## adssl, Adenylosuccinate synthetase in Danio rerio

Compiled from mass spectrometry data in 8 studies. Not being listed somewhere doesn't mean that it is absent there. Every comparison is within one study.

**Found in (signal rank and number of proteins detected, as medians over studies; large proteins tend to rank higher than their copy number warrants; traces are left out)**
- PAC2 cells	#480 of 6400 (1 study)
- sperm	#1200 of 4700 (1 study)
- endothelial cells	#800 of 2000 (1 study)
- ventricle	#1300 of 5000 (1 study)
- larva	#1500 of 6000 (1 study)
- larval trunk	#1600 of 5700 (1 study)
- atrium	#1500 of 5300 (1 study)
- testis	#760 of 1100 (1 study)
- gastrointestinal tract	#1100 of 1700 (1 study)

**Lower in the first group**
- zebrafish PAC2 embryonic cell line cultured cells; day 28 (late stationary phase) vs day 4 (early exponential phase): 1.8x (n=3)